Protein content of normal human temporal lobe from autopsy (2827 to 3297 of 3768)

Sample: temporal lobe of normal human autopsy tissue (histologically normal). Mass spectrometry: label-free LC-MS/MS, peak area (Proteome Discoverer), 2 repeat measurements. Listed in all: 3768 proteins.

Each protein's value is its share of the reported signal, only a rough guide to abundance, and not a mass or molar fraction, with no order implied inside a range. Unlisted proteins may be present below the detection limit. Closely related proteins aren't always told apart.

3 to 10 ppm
• AARSD1
• ABCA2
• ABCB1
• ABCD3
• ABCE1
• ABHD16A
• ACOX1
• ACSBG1
• ADAM11
• ADAR
• ADCY5
• ADCY9
• ADGRB3
• ADGRG1
• ADHFE1
• ADK
• ADSL
• AGO2
• AGO3
• AGPAT1
• AGPS
• AJM1
• AKT1
• ANXA3
• AP3B1
• API5
• APIP
• AQP1
• ARFIP1
• ARHGAP23
• ARHGEF12
• ARIH2
• ARL15
• ARL6
• ARMC8
• ARMH3
• ARPP19
• ATAT1
• ATE1
• ATG9A
• ATP9A
• BAIAP3
• BCAP29
• BCKDK
• BID
• BMERB1
• BMPR2
• BORCS5
• BTF3
• BUB3
• BZW2
• C17orf75
• C19orf12
• C8orf82
• CACNA1A
• CACNA2D2
• CACNG8
• CALB1
• CAMLG
• CBR4
• CCDC47
• CCDC90B
• CCDC91
• CCDC93
• CCM2
• CCNY
• CCNYL1
• CD55
• CDC42EP4
• CDH10
• CDH20
• CDK5RAP3
• CENPV
• CFH
• CHCHD4
• CHDH
• CLIP1
• CNDP1
• CNNM4
• CNOT9
• CNST
• COMMD5
• COMTD1
• COQ5
• COQ6
• CPSF6
• CPSF7
• CPT2
• CRELD1
• CRTC1
• CSK
• CXADR
• CZIB
• DAAM1
• DAAM2
• DAG1
• DARS2
• DCPS
• DCTN5
• DDHD2
• DDX19A
• DDX19B
• DFFA
• DGKG
• DGKQ
• DGKZ
• DHODH
• DHRS11
• DIAPH2
• DIP2B
• DLGAP4
• DMWD
• DNAJB8
• DNAJC13
• DNAJC7
• DPM1
• DPP7
• DPY30
• DRG2
• DTD1
• ECHDC1
• ECPAS
• EEPD1
• EIF2B2
• EIF2B5
• EIF3I
• EIF4B
• ELMO1
• EML2
• ENAH
• ENPP4
• ENTPD3
• ERLEC1
• EVL
• EWSR1
• EXOC1
• EXOC7
• EXOG
• FAAH
• FAM114A2
• FAM120A
• FAM131B
• FAM177A1
• FAM3C
• FAM81A
• FAT3
• FBXL20
• FCGBP
• FKBP15
• FLII
• FMC1
• FMR1
• FNTB
• FOLH1
• FRY
• FTL
• FTO
• FUNDC2
• GABRA1
• GABRA2
• GABRA5
• GALC
• GALM
• GAN
• GAPVD1
• GBE1
• GCA
• GGA1
• GGT1
• GHDC
• GIPC1
• GLA
• GLMN
• GLRX3
• GOLGA3
• GORASP2
• GPR158
• GPSM1
• GRIK2
• GRM1
• GSPT1
• GTPBP1
• GUCY1A1
• HABP4
• HACE1
• HARS2
• HDAC11
• HDDC2
• HDLBP
• HECTD1
• HECTD4
• HNRNPUL2
• HSPBP1
• HTRA2
• IDI1
• IFIT5
• IFT27
• IGF2R
• IGFBP5
• INPP4B
• IPO9
• ISCA2
• ITCH
• ITGAM
• ITPK1
• JAM2
• KALRN
• KCTD8
• KIDINS220
• KIF6
• KNTC1
• KRT10
• LACTB2
• LBR
• LGALS8
• LGI4
• LIMK1
• LMO7
• LNPEP
• LRPAP1
• LRRC7
• LRRC8B
• LRRTM3
• LRRTM4
• LUC7L
• LYSMD2
• MAIP1
• MAN2C1
• MAP2K6
• MAP6D1
• MAP7D2
• MBNL1
• MCRIP1
• MEGF9
• MESD
• Mgu
• MLIP
• MOGS
• MRI1
• MRTFA
• MSRA
• MT-ND4
• MTAP
• MTDH
• MTMR12
• MTMR2
• MTMR6
• MYO6
• NAA15
• NARS2
• NBAS
• NDUFAF4
• NDUFAF5
• NDUFV3
• NEDD4
• NEDD4L
• NEMF
• NGEF
• NGLY1
• NLGN1
• NOMO1
• NOMO2
• NPC1
• NT5DC1
• NTPCR
• NUAK1
• NUDCD3
• NUDT16L1
• NUF2
• NUP205
• NUP85
• OBI1
• OCIAD1
• OCIAD2
• OLFM1
• OPHN1
• OSBPL10
• OSBPL11
• OSBPL9
• P2RX7
• PABPN1
• PAK5
• PDP1
• PFKFB2
• PFKFB3
• PGM3
• PIGK
• PIK3C3
• PIK3R2
• PIK3R4
• PITPNC1
• PITPNM3
• PKIA
• PLA2G6
• PLA2R1
• PLAA
• PLBD2
• PLCD3
• PLCL1
• PLCL2
• PLEKHA2
• PLK4
• PLXNC1
• PLXND1
• PMVK
• PNMA1
• PNPT1
• POFUT1
• PPAT
• PPCS
• PPM1B
• PPP1R12A
• PPP1R2
• PPP2R5A
• PPP6C
• PRCP
• PRPF8
• PSMD10
• PTMA
• PTN
• PTPN4
• PTPN5
• PUDP
• QNG1
• RAB11FIP1
• RAB11FIP5
• RABGEF1
• RABL6
• RAE1
• RALBP1
• RANBP9
• RBBP4
• RBBP7
• RBM14
• RDH13
• REEP1
• REEP6
• REPS1
• RER1
• RETREG2
• RETREG3
• RFTN2
• RIC8A
• RIMS1
• RNMT
• RP2
• RPA1
• RPL36
• RPL36AL
• RPS28
• RRAGA
• SAMHD1
• SART3
• SCN1A
• SEC23B
• SEC23IP
• SEC24B
• SEPHS1
• SERPINF1
• SERPINI1
• SF1
• SF3A1
• SH3BGRL3
• SHANK2
• SHOC2
• SKIC8
• SLC12A4
• SLC25A23
• SLC25A25
• SLC27A1
• SLC39A10
• SLC4A8
• SLC8A1
• SMAD3
• SMAD5
• SMARCC2
• SMCR8
• SMYD5
• SNRPD2
• SNX18
• SNX32
• SORBS2
• SORL1
• SPARC
• SPECC1
• SPIRE1
• SPOCK1
• SPON1
• SQOR
• SRP68
• SRPRB
• SRRM2
• SSBP1
• STAMBP
• STARD9
• STAT3
• STAU1
• STON2
• STX4
• STX8
• STXBP5L
• TAB1
• TACC2
• TAOK2
• TARS1
• TARS3
• TBC1D17
• TBCC
• TBCEL
• TBRG4
• TDRKH
• TECPR2
• TH
• THNSL1
• TIAM2
• TJP1
• TMCO1
• TMEM132A
• TMEM94
• TMX2
• TOMM34
• TOP2B
• TOR1AIP1
• TRAPPC2
• TRAPPC5
• TRIM46
• TRMT112
• TSC1
• TTC1
• TTC9
• TTR
• TUBG1
• TUBGCP2
• TUBGCP3
• TXNDC12
• UBE2H
• UBE3C
• UBLCP1
• ULK3
• UNC13B
• UQCC2
• UROD
• USP11
• USP15
• USP24
• USP47
• VKORC1L1
• VPS33A
• VPS35L
• VPS8
• VWF
• WAPL
• WASF2
• WASF3
• WASHC2A
• WASHC2C
• WASHC3
• WASHC4
• WASHC5
• WDR11
• WDR41
• WDR48
• WIPF3
• WNK1
• YARS2
• ZER1
• ZFAND2B
• ZNF207
• ZYG11B
• ZYX
• ZZEF1